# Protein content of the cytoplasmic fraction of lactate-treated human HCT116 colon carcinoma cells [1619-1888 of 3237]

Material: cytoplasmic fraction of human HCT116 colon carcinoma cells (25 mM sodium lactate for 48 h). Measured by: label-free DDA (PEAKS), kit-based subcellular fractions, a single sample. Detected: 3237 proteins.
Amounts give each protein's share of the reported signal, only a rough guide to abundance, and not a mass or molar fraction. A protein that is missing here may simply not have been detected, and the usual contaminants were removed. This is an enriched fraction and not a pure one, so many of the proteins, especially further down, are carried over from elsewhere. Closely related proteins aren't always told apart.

1619. CD2BP2 CD2 antigen cytoplasmic tail-binding protein 2 [31 ppm, usual location: cytoplasm and nucleus]
1620. TBC1D4 TBC1 domain family member 4 [31 ppm, usual location: cytoplasm]
1621. CYB5R3 NADH-cytochrome b5 reductase 3 [31 ppm, usual location: endoplasmic reticulum and mitochondrion]
1622. PLBD2 Putative phospholipase B-like 2 [31 ppm, usual location: lysosome]
1623. PUS1 Pseudouridylate synthase 1 homolog [31 ppm, usual location: mitochondrion and nucleus]
1624. ABCF2 ATP-binding cassette sub-family F member 2 [30 ppm]
1625. TIPRL TIP41-like protein [30 ppm, usual location: cytoplasm]
1626. MBD3 Methyl-CpG-binding domain protein 3 [30 ppm, usual location: nucleus and chromosome]
1627. ESYT1 Extended synaptotagmin-1 [30 ppm, usual location: endoplasmic reticulum and cell membrane]
1628. RPRD1B Regulation of nuclear pre-mRNA domain-containing protein 1B [30 ppm, usual location: nucleus]
1629. POLE3 DNA polymerase epsilon subunit 3 [30 ppm, usual location: nucleus]
1630. LYPLAL1 Lysophospholipase-like protein 1 [30 ppm, usual location: cytoplasm and cytosol]
1631. SUOX Sulfite oxidase, mitochondrial [30 ppm, usual location: mitochondrion]
1632. KRAS GTPase KRas [30 ppm, usual location: cell membrane and endomembrane system]
1633. DHPS Deoxyhypusine synthase [30 ppm]
1634. FBXO22 F-box only protein 22 [30 ppm, usual location: cytoplasm and nucleus]
1635. ACSL4 Long-chain-fatty-acid--CoA ligase 4 [30 ppm, usual location: mitochondrion and peroxisome]
1636. ACSF3 Malonate--CoA ligase ACSF3, mitochondrial [30 ppm, usual location: mitochondrion]
1637. AP3S1 AP-3 complex subunit sigma-1 [29 ppm, usual location: Golgi and cytoplasmic vesicle membrane]
1638. PYM1 Partner of Y14 and mago [29 ppm, usual location: cytoplasm and nucleus]
1639. CDH1 Cadherin-1 [29 ppm, usual location: cell junction and adherens junction]
1640. MFAP1 Microfibrillar-associated protein 1 [29 ppm, usual location: nucleus]
1641. KPNA1 Importin subunit alpha-5 [29 ppm, usual location: cytoplasm and nucleus]
1642. SNX1 Sorting nexin-1 [29 ppm, usual location: endosome membrane and Golgi]
1643. COA7 Cytochrome c oxidase assembly factor 7 [29 ppm, usual location: mitochondrion]
1644. HMGB3 High mobility group protein B3 [29 ppm, usual location: nucleus and chromosome]
1645. CWF19L1 CWF19-like protein 1 [29 ppm]
1646. ACSS2 Acetyl-coenzyme A synthetase, cytoplasmic [29 ppm, usual location: cytoplasm and cytosol]
1647. GLRX5 Glutaredoxin-related protein 5, mitochondrial [29 ppm, usual location: mitochondrion]
1648. MANF Mesencephalic astrocyte-derived neurotrophic factor [29 ppm, usual location: secreted and endoplasmic reticulum]
1649. HSD17B4 Peroxisomal multifunctional enzyme type 2 [29 ppm, usual location: peroxisome]
1650. PKN2 Serine/threonine-protein kinase N2 [29 ppm, usual location: cytoplasm and nucleus]
1651. SRPK1 SRSF protein kinase 1 [29 ppm, usual location: cytoplasm and nucleus]
1652. PRKACA cAMP-dependent protein kinase catalytic subunit alpha [29 ppm, usual location: cytoplasm and cell membrane]
1653. CSNK1A1 Casein kinase I isoform alpha [29 ppm, usual location: cytoplasm and cytoskeleton]
1654. NUBP2 Cytosolic Fe-S cluster assembly factor NUBP2 [29 ppm, usual location: nucleus and cytoplasm]
1655. SCFD1 Sec1 family domain-containing protein 1 [29 ppm, usual location: cytoplasm and endoplasmic reticulum]
1656. TUBB4A Tubulin beta-4A chain [29 ppm, usual location: cytoplasm and cytoskeleton]
1657. ARPC5 Actin-related protein 2/3 complex subunit 5 [29 ppm, usual location: cytoplasm and cytoskeleton]
1658. PACSIN2 Protein kinase C and casein kinase substrate in neurons protein 2 [29 ppm, usual location: cytoplasm and cytoskeleton]
1659. PPP1R8 Nuclear inhibitor of protein phosphatase 1 [29 ppm, usual location: nucleus and cytoplasm]
1660. CLPX ATP-dependent clpX-like chaperone, mitochondrial [29 ppm, usual location: mitochondrion]
1661. RAB1B Ras-related protein Rab-1B [28 ppm, usual location: cytoplasm and membrane]
1662. XPO7 Exportin-7 [28 ppm, usual location: cytoplasm and nucleus]
1663. STAU1 Double-stranded RNA-binding protein Staufen homolog 1 [28 ppm, usual location: cytoplasm and rough endoplasmic reticulum]
1664. UCHL3 Ubiquitin carboxyl-terminal hydrolase isozyme L3 [28 ppm, usual location: cytoplasm]
1665. MRPS2 Small ribosomal subunit protein uS2m [28 ppm, usual location: mitochondrion]
1666. AMPD2 AMP deaminase 2 [28 ppm]
1667. COPG2 Coatomer subunit gamma-2 [28 ppm, usual location: cytoplasm and cytosol]
1668. VIRMA Protein virilizer homolog [28 ppm, usual location: nucleus and nucleoplasm]
1669. DSC2 Desmocollin-2 [28 ppm, usual location: cell membrane and cell junction]
1670. RAP1B Ras-related protein Rap-1b [28 ppm, usual location: cell membrane and cytoplasm]
1671. NENF Neudesin [28 ppm, usual location: secreted and extracellular space]
1672. PIP4K2C Phosphatidylinositol 5-phosphate 4-kinase type-2 gamma [28 ppm, usual location: endoplasmic reticulum and cytoplasm]
1673. SEC23B Protein transport protein Sec23B [28 ppm, usual location: cytoplasmic vesicle and copii-coated vesicle membrane]
1674. ZNF622 Cytoplasmic 60S subunit biogenesis factor ZNF622 [27 ppm, usual location: cytoplasm and nucleus]
1675. DRG1 Developmentally-regulated GTP-binding protein 1 [27 ppm, usual location: nucleus and cytoplasm]
1676. POLR2E DNA-directed RNA polymerases I, II, and III subunit RPABC1 [27 ppm, usual location: nucleus and nucleolus]
1677. NXF1 Nuclear RNA export factor 1 [27 ppm, usual location: nucleus and nucleoplasm]
1678. POLR1A DNA-directed RNA polymerase I subunit RPA1 [27 ppm, usual location: nucleus and nucleolus]
1679. RFC3 Replication factor C subunit 3 [27 ppm, usual location: nucleus]
1680. DDA1 DET1- and DDB1-associated protein 1 [27 ppm]
1681. OGFOD1 Prolyl 3-hydroxylase OGFOD1 [27 ppm, usual location: cytoplasm and nucleus]
1682. MBNL1 Muscleblind-like protein 1 [27 ppm, usual location: nucleus and cytoplasm]
1683. TMED10 Transmembrane emp24 domain-containing protein 10 [27 ppm, usual location: endoplasmic reticulum and Golgi]
1684. PCCB Propionyl-CoA carboxylase beta chain, mitochondrial [27 ppm, usual location: mitochondrion]
1685. GLUL Glutamine synthetase [27 ppm, usual location: cytoplasm and cytosol]
1686. PPP3R1 Calcineurin subunit B type 1 [27 ppm, usual location: cytoplasm and cytosol]
1687. GTSF1 Gametocyte-specific factor 1 [27 ppm, usual location: cytoplasm]
1688. NUP160 Nuclear pore complex protein Nup160 [27 ppm, usual location: nucleus and nuclear pore complex]
1689. IGBP1 Immunoglobulin-binding protein 1 [27 ppm, usual location: cytoplasm]
1690. NELFE Negative elongation factor E [27 ppm, usual location: nucleus and chromosome]
1691. GRN Progranulin [27 ppm, usual location: secreted and lysosome]
1692. SLC16A3 Monocarboxylate transporter 4 [27 ppm, usual location: cell membrane and basolateral cell membrane]
1693. VSNL1 Visinin-like protein 1 [26 ppm]
1694. SNW1 SNW domain-containing protein 1 [26 ppm, usual location: nucleus]
1695. NDUFAB1 Acyl carrier protein, mitochondrial [26 ppm, usual location: mitochondrion]
1696. TNIK TRAF2 and NCK-interacting protein kinase [26 ppm, usual location: nucleus and cytoplasm]
1697. DYNC1LI2 Cytoplasmic dynein 1 light intermediate chain 2 [26 ppm, usual location: cytoplasm and cytoskeleton]
1698. MSH6 DNA mismatch repair protein Msh6 [26 ppm, usual location: nucleus and chromosome]
1699. MIPEP Mitochondrial intermediate peptidase [26 ppm, usual location: mitochondrion]
1700. MRPS11 Small ribosomal subunit protein uS11m [26 ppm, usual location: mitochondrion]
1701. CSTF2 Cleavage stimulation factor subunit 2 [26 ppm, usual location: nucleus]
1702. GTF3C5 General transcription factor 3C polypeptide 5 [26 ppm, usual location: nucleus]
1703. KYAT3 Kynurenine--oxoglutarate transaminase 3 [26 ppm]
1704. KGD4 Alpha-ketoglutarate dehydrogenase component 4 [26 ppm, usual location: mitochondrion]
1705. PPP6C Serine/threonine-protein phosphatase 6 catalytic subunit [26 ppm, usual location: mitochondrion and cytoplasm]
1706. EPS15L1 Epidermal growth factor receptor substrate 15-like 1 [26 ppm, usual location: cell membrane and nucleus]
1707. UBQLN1 Ubiquilin-1 [26 ppm, usual location: cytoplasm and nucleus]
1708. TOLLIP Toll-interacting protein [26 ppm, usual location: cytoplasm and endosome]
1709. SMARCE1 SWI/SNF-related matrix-associated actin-dependent regulator of chromatin subfamily E member 1 [25 ppm, usual location: nucleus]
1710. MRPS7 Small ribosomal subunit protein uS7m [25 ppm, usual location: mitochondrion]
1711. PBDC1 Protein PBDC1 [25 ppm]
1712. SIN3A Paired amphipathic helix protein Sin3a [25 ppm, usual location: nucleus and nucleolus]
1713. HADH Hydroxyacyl-coenzyme A dehydrogenase, mitochondrial [25 ppm, usual location: mitochondrion]
1714. MRPL44 Large ribosomal subunit protein mL44 [25 ppm, usual location: mitochondrion]
1715. RBM26 RNA-binding protein 26 [25 ppm]
1716. RALA Ras-related protein Ral-A [25 ppm, usual location: cell membrane and cleavage furrow]
1717. UBE2Z Ubiquitin-conjugating enzyme E2 Z [25 ppm, usual location: cytoplasm and nucleus]
1718. MTOR Serine/threonine-protein kinase mTOR [25 ppm, usual location: lysosome and endoplasmic reticulum]
1719. SLTM SAFB-like transcription modulator [25 ppm, usual location: nucleus]
1720. AAMP Angio-associated migratory cell protein [25 ppm, usual location: cell membrane and cytoplasm]
1721. DPYSL3 Dihydropyrimidinase-related protein 3 [25 ppm, usual location: cytoplasm and cell projection]
1722. GTF2E2 Transcription initiation factor IIE subunit beta [25 ppm, usual location: nucleus]
1723. NOP10 H/ACA ribonucleoprotein complex subunit 3 [25 ppm, usual location: nucleus and nucleolus]
1724. LLPH Protein LLP homolog [25 ppm, usual location: nucleus and nucleolus]
1725. FAM114A1 Protein NOXP20 [25 ppm, usual location: cytoplasm]
1726. DIDO1 Death-inducer obliterator 1 [25 ppm, usual location: cytoplasm and nucleus]
1727. DDI2 Protein DDI1 homolog 2 [25 ppm, usual location: cytoplasm and cytosol]
1728. MAPK1 Mitogen-activated protein kinase 1 [25 ppm, usual location: cytoplasm and cytoskeleton]
1729. DARS2 Aspartate--tRNA ligase, mitochondrial [25 ppm, usual location: mitochondrion]
1730. KPNA4 Importin subunit alpha-3 [25 ppm, usual location: cytoplasm and nucleus]
1731. HERC4 Probable E3 ubiquitin-protein ligase HERC4 [25 ppm, usual location: cytoplasm and cytosol]
1732. PLAA Phospholipase A-2-activating protein [25 ppm, usual location: nucleus and cytoplasm]
1733. DGLUCY D-glutamate cyclase, mitochondrial [25 ppm, usual location: mitochondrion]
1734. LSM14A Protein LSM14 homolog A [24 ppm, usual location: cytoplasm and p-body]
1735. NUP155 Nuclear pore complex protein Nup155 [24 ppm, usual location: nucleus and nuclear pore complex]
1736. WTAP Pre-mRNA-splicing regulator WTAP [24 ppm, usual location: nucleus and nucleoplasm]
1737. LLGL1 Lethal(2) giant larvae protein homolog 1 [24 ppm, usual location: early endosome membrane and Golgi]
1738. MRPS6 Small ribosomal subunit protein bS6m [24 ppm, usual location: mitochondrion]
1739. MVK Mevalonate kinase [24 ppm, usual location: cytoplasm and peroxisome]
1740. COPS7B COP9 signalosome complex subunit 7b [24 ppm, usual location: cytoplasm and nucleus]
1741. NOL6 Nucleolar protein 6 [24 ppm, usual location: nucleus and nucleolus]
1742. XRCC4 DNA repair protein XRCC4 [24 ppm, usual location: nucleus and chromosome]
1743. SMARCA5 SWI/SNF-related matrix-associated actin-dependent regulator of chromatin subfamily A member 5 [24 ppm, usual location: nucleus and chromosome]
1744. KITLG Kit ligand [24 ppm, usual location: cell membrane and cytoplasm]
1745. AFF4 AF4/FMR2 family member 4 [24 ppm, usual location: nucleus and chromosome]
1746. CHRAC1 Chromatin accessibility complex protein 1 [24 ppm, usual location: nucleus]
1747. PLIN2 Perilipin-2 [24 ppm, usual location: membrane and lipid droplet]
1748. ACOT11 Acyl-coenzyme A thioesterase 11 [24 ppm, usual location: mitochondrion and cytoplasm]
1749. DDX19A ATP-dependent RNA helicase DDX19A [24 ppm, usual location: cytoplasm and nucleus]
1750. AP3M1 AP-3 complex subunit mu-1 [24 ppm, usual location: Golgi and cytoplasmic vesicle membrane]
1751. PTPN12 Tyrosine-protein phosphatase non-receptor type 12 [24 ppm, usual location: cytoplasm and cell junction]
1752. C8orf33 UPF0488 protein C8orf33 [24 ppm]
1753. HECTD1 E3 ubiquitin-protein ligase HECTD1 [24 ppm]
1754. MRPL21 Large ribosomal subunit protein bL21m [23 ppm, usual location: mitochondrion]
1755. ATOX1 Copper transport protein ATOX1 [23 ppm]
1756. FUCA2 Plasma alpha-L-fucosidase [23 ppm, usual location: secreted]
1757. INTS3 Integrator complex subunit 3 [23 ppm, usual location: nucleus and cytoplasm]
1758. WDR5 WD repeat-containing protein 5 [23 ppm, usual location: nucleus]
1759. PNPT1 Polyribonucleotide nucleotidyltransferase 1, mitochondrial [23 ppm, usual location: cytoplasm and mitochondrion]
1760. SDAD1 Protein SDA1 homolog [23 ppm, usual location: nucleus and nucleolus]
1761. PCBP3 Poly(rC)-binding protein 3 [23 ppm, usual location: cytoplasm]
1762. MAGOH Protein mago nashi homolog [23 ppm, usual location: nucleus and cytoplasm]
1763. SON Protein SON [23 ppm, usual location: nucleus]
1764. CSTF1 Cleavage stimulation factor subunit 1 [23 ppm, usual location: nucleus]
1765. MAGOHB Protein mago nashi homolog 2 [23 ppm, usual location: nucleus]
1766. H2BC26 Histone H2B type 3-B [23 ppm, usual location: nucleus and chromosome]
1767. PLP2 Proteolipid protein 2 [23 ppm, usual location: membrane]
1768. H2BC3 Histone H2B type 1-B [23 ppm, usual location: nucleus and chromosome]
1769. H2BC11 Histone H2B type 1-J [23 ppm, usual location: nucleus and chromosome]
1770. H2BC17 Histone H2B type 1-O [23 ppm, usual location: nucleus and chromosome]
1771. NIF3L1 NIF3-like protein 1 [23 ppm, usual location: cytoplasm and nucleus]
1772. MOB4 MOB-like protein phocein [23 ppm, usual location: cytoplasm and perinuclear region]
1773. RAB2A Ras-related protein Rab-2A [23 ppm, usual location: endoplasmic reticulum and melanosome]
1774. H2BC21 Histone H2B type 2-E [23 ppm, usual location: nucleus and chromosome]
1775. LRRC1 Leucine-rich repeat-containing protein 1 [23 ppm, usual location: cytoplasm and membrane]
1776. SEC24C Protein transport protein Sec24C [23 ppm, usual location: cytoplasmic vesicle and copii-coated vesicle membrane]
1777. SNX3 Sorting nexin-3 [23 ppm, usual location: early endosome and cytoplasmic vesicle]
1778. TERF2 Telomeric repeat-binding factor 2 [23 ppm, usual location: nucleus and chromosome]
1779. FXN Frataxin, mitochondrial [23 ppm, usual location: mitochondrion and cytoplasm]
1780. MAP2K2 Dual specificity mitogen-activated protein kinase kinase 2 [23 ppm, usual location: cytoplasm and membrane]
1781. MRPS10 Small ribosomal subunit protein uS10m [23 ppm, usual location: mitochondrion]
1782. FXR2 RNA-binding protein FXR2 [23 ppm, usual location: cytoplasm and cytoplasmic ribonucleoprotein granule]
1783. NELFCD Negative elongation factor C/D [23 ppm, usual location: nucleus]
1784. GNPDA2 Glucosamine-6-phosphate deaminase 2 [23 ppm, usual location: cytoplasm]
1785. RAVER1 Ribonucleoprotein PTB-binding 1 [23 ppm, usual location: nucleus and cytoplasm]
1786. ASL Argininosuccinate lyase [23 ppm]
1787. ARRB1 Beta-arrestin-1 [23 ppm, usual location: cytoplasm and nucleus]
1788. CALD1 Caldesmon [23 ppm, usual location: cytoplasm and cytoskeleton]
1789. PAPOLA Poly(A) polymerase alpha [23 ppm, usual location: cytoplasm and nucleus]
1790. STX7 Syntaxin-7 [23 ppm, usual location: early endosome membrane]
1791. SCRN2 Secernin-2 [23 ppm]
1792. WAPL Wings apart-like protein homolog [23 ppm, usual location: nucleus and chromosome]
1793. RAB5C Ras-related protein Rab-5C [23 ppm, usual location: cell membrane and early endosome membrane]
1794. IREB2 Iron-responsive element-binding protein 2 [23 ppm, usual location: cytoplasm]
1795. ATG4B Cysteine protease ATG4B [23 ppm, usual location: cytoplasm and cytosol]
1796. BLOC1S2 Biogenesis of lysosome-related organelles complex 1 subunit 2 [22 ppm, usual location: cytoplasm and cytoskeleton]
1797. BDH2 Dehydrogenase/reductase SDR family member 6 [22 ppm, usual location: cytoplasm]
1798. WDR55 WD repeat-containing protein 55 [22 ppm, usual location: nucleus and nucleolus]
1799. NOC4L Nucleolar complex protein 4 homolog [22 ppm, usual location: nucleus and nucleolus]
1800. IRS1 Insulin receptor substrate 1 [22 ppm, usual location: cytoplasm and nucleus]
1801. NUP85 Nuclear pore complex protein Nup85 [22 ppm, usual location: nucleus and nuclear pore complex]
1802. RABGGTA Geranylgeranyl transferase type-2 subunit alpha [22 ppm]
1803. PPM1A Protein phosphatase 1A [22 ppm, usual location: nucleus and cytoplasm]
1804. POLRMT DNA-directed RNA polymerase, mitochondrial [22 ppm, usual location: mitochondrion]
1805. HARS2 Histidine--tRNA ligase, mitochondrial [22 ppm, usual location: mitochondrion]
1806. MRPL2 Large ribosomal subunit protein uL2m [22 ppm, usual location: mitochondrion]
1807. MRPL43 Large ribosomal subunit protein mL43 [22 ppm, usual location: mitochondrion]
1808. NTMT1 N-terminal Xaa-Pro-Lys N-methyltransferase 1 [22 ppm, usual location: nucleus]
1809. YAP1 Transcriptional coactivator YAP1 [22 ppm, usual location: cytoplasm and nucleus]
1810. COPS6 COP9 signalosome complex subunit 6 [22 ppm, usual location: nucleus and cytoplasm]
1811. GID8 Glucose-induced degradation protein 8 homolog [22 ppm, usual location: cytoplasm and nucleus]
1812. DNAJC9 DnaJ homolog subfamily C member 9 [22 ppm, usual location: nucleus and cytoplasm]
1813. PPP6R1 Serine/threonine-protein phosphatase 6 regulatory subunit 1 [22 ppm, usual location: cytoplasm]
1814. COLGALT1 Procollagen galactosyltransferase 1 [22 ppm, usual location: endoplasmic reticulum]
1815. GIGYF2 GRB10-interacting GYF protein 2 [22 ppm]
1816. DPF2 Zinc finger protein ubi-d4 [22 ppm, usual location: nucleus and cytoplasm]
1817. MAP1S Microtubule-associated protein 1S [22 ppm, usual location: nucleus and cytoplasm]
1818. PSMF1 Proteasome inhibitor PI31 subunit [22 ppm, usual location: cytoplasm and endoplasmic reticulum]
1819. NIP7 60S ribosome subunit biogenesis protein NIP7 homolog [22 ppm, usual location: nucleus and nucleolus]
1820. PRKAR2A cAMP-dependent protein kinase type II-alpha regulatory subunit [22 ppm, usual location: cytoplasm and cell membrane]
1821. SETD7 Histone-lysine N-methyltransferase SETD7 [21 ppm, usual location: nucleus and chromosome]
1822. BMS1 Ribosome biogenesis protein BMS1 homolog [21 ppm, usual location: nucleus and nucleolus]
1823. RAMAC RNA guanine-N7 methyltransferase activating subunit [21 ppm, usual location: nucleus]
1824. RAMACL RNA guanine-N7 methyltransferase-activating subunit-like protein [21 ppm, usual location: nucleus]
1825. UBR7 Putative E3 ubiquitin-protein ligase UBR7 [21 ppm]
1826. DYNLRB1 Dynein light chain roadblock-type 1 [21 ppm, usual location: cytoplasm and cytoskeleton]
1827. DYNLL2 Dynein light chain 2, cytoplasmic [21 ppm, usual location: cytoplasm and cytoskeleton]
1828. DCAF16 DDB1- and CUL4-associated factor 16 [21 ppm, usual location: nucleus]
1829. TRMT5 tRNA (guanine(37)-N(1))-methyltransferase [21 ppm, usual location: mitochondrion and nucleus]
1830. SMARCB1 SWI/SNF-related matrix-associated actin-dependent regulator of chromatin subfamily B member 1 [21 ppm, usual location: nucleus]
1831. LARS2 Leucine--tRNA ligase, mitochondrial [21 ppm, usual location: mitochondrion]
1832. MRPS12 Small ribosomal subunit protein uS12m [21 ppm, usual location: mitochondrion]
1833. LARP4B La-related protein 4B [21 ppm, usual location: cytoplasm and cytosol]
1834. PRKACB cAMP-dependent protein kinase catalytic subunit beta [21 ppm, usual location: cytoplasm and cell membrane]
1835. RUFY1 RUN and FYVE domain-containing protein 1 [21 ppm, usual location: early endosome membrane]
1836. SEC22B Vesicle-trafficking protein SEC22b [21 ppm, usual location: endoplasmic reticulum and Golgi]
1837. C5orf22 UPF0489 protein C5orf22 [21 ppm]
1838. PRRC1 Protein PRRC1 [21 ppm, usual location: Golgi and cytoplasm]
1839. RMDN1 Regulator of microtubule dynamics protein 1 [21 ppm, usual location: cytoplasm and cytoskeleton]
1840. CLN5 Bis(monoacylglycero)phosphate synthase CLN5 [21 ppm, usual location: lysosome and membrane]
1841. KLC3 Kinesin light chain 3 [21 ppm, usual location: cytoplasm and cytoskeleton]
1842. RRM2 Ribonucleoside-diphosphate reductase subunit M2 [21 ppm, usual location: cytoplasm and nucleus]
1843. PHLDA2 Pleckstrin homology-like domain family A member 2 [21 ppm, usual location: cytoplasm and membrane]
1844. GPD1L Glycerol-3-phosphate dehydrogenase 1-like protein [21 ppm, usual location: cytoplasm]
1845. MAPK3 Mitogen-activated protein kinase 3 [21 ppm, usual location: cytoplasm and nucleus]
1846. CDK11B Cyclin-dependent kinase 11B [21 ppm, usual location: cytoplasm and nucleus]
1847. SMARCAD1 SWI/SNF-related matrix-associated actin-dependent regulator of chromatin subfamily A containing DEAD/H box 1 [21 ppm, usual location: nucleus and chromosome]
1848. CHTF18 Chromosome transmission fidelity protein 18 homolog [20 ppm, usual location: nucleus]
1849. EXOSC2 Exosome complex component RRP4 [20 ppm, usual location: cytoplasm and nucleus]
1850. PURA Transcriptional activator protein Pur-alpha [20 ppm, usual location: nucleus]
1851. PDIA5 Protein disulfide-isomerase A5 [20 ppm, usual location: endoplasmic reticulum]
1852. RBBP5 Retinoblastoma-binding protein 5 [20 ppm, usual location: nucleus]
1853. FYCO1 FYVE and coiled-coil domain-containing protein 1 [20 ppm, usual location: cytoplasmic vesicle and autophagosome]
1854. MRPL16 Large ribosomal subunit protein uL16m [20 ppm, usual location: mitochondrion]
1855. NUP62 Nuclear pore glycoprotein p62 [20 ppm, usual location: nucleus and nuclear pore complex]
1856. TPM2 Tropomyosin beta chain [20 ppm, usual location: cytoplasm and cytoskeleton]
1857. RRP1 Ribosomal RNA processing protein 1 homolog A [20 ppm, usual location: nucleus and nucleolus]
1858. EIF1B Eukaryotic translation initiation factor 1b [20 ppm]
1859. THOC3 THO complex subunit 3 [20 ppm, usual location: nucleus]
1860. RNF126 E3 ubiquitin-protein ligase RNF126 [20 ppm, usual location: cytoplasm and nucleus]
1861. NOC3L Nucleolar complex protein 3 homolog [20 ppm, usual location: nucleus and nucleolus]
1862. PSMG2 Proteasome assembly chaperone 2 [20 ppm, usual location: nucleus]
1863. KTN1 Kinectin [20 ppm, usual location: endoplasmic reticulum]
1864. KLC2 Kinesin light chain 2 [20 ppm, usual location: cytoplasm and cytoskeleton]
1865. MRPS25 Small ribosomal subunit protein mS25 [20 ppm, usual location: mitochondrion]
1866. TTC4 Tetratricopeptide repeat protein 4 [20 ppm, usual location: nucleus and nucleoplasm]
1867. TIGAR Fructose-2,6-bisphosphatase TIGAR [20 ppm, usual location: cytoplasm and nucleus]
1868. MRTO4 mRNA turnover protein 4 homolog [20 ppm, usual location: nucleus and nucleolus]
1869. ENSA Alpha-endosulfine [20 ppm, usual location: cytoplasm]
1870. SUCLA2 Succinate--CoA ligase [ADP-forming] subunit beta, mitochondrial [20 ppm, usual location: mitochondrion]
1871. CHMP4B Charged multivesicular body protein 4b [20 ppm, usual location: cytoplasm and cytosol]
1872. ADAM10 Disintegrin and metalloproteinase domain-containing protein 10 [20 ppm, usual location: cell membrane and Golgi]
1873. APIP Methylthioribulose-1-phosphate dehydratase [20 ppm, usual location: cytoplasm]
1874. RTCA RNA 3'-terminal phosphate cyclase [20 ppm, usual location: nucleus and nucleoplasm]
1875. DCTN4 Dynactin subunit 4 [20 ppm, usual location: cytoplasm and cytoskeleton]
1876. COIL Coilin [20 ppm, usual location: nucleus and cajal body]
1877. RNF114 E3 ubiquitin-protein ligase RNF114 [20 ppm, usual location: cytoplasm and nucleus]
1878. ARFIP1 Arfaptin-1 [20 ppm, usual location: Golgi]
1879. SLBP Histone RNA hairpin-binding protein [20 ppm, usual location: cytoplasm and nucleus]
1880. PIP4K2A Phosphatidylinositol 5-phosphate 4-kinase type-2 alpha [20 ppm, usual location: cell membrane and nucleus]
1881. LUC7L Putative RNA-binding protein Luc7-like 1 [20 ppm]
1882. REPS1 RalBP1-associated Eps domain-containing protein 1 [20 ppm, usual location: membrane and clathrin-coated pit]
1883. NFS1 Cysteine desulfurase [19 ppm, usual location: mitochondrion and cytoplasm]
1884. STEEP1 STING ER exit protein [19 ppm, usual location: cytoplasm and endoplasmic reticulum]
1885. ARHGAP12 Rho GTPase-activating protein 12 [19 ppm]
1886. HLA-A HLA class I histocompatibility antigen, A alpha chain [19 ppm, usual location: cell membrane and endoplasmic reticulum]
1887. HPCAL1 Hippocalcin-like protein 1 [19 ppm, usual location: membrane]
1888. DNMBP Dynamin-binding protein [19 ppm, usual location: cytoplasm and Golgi]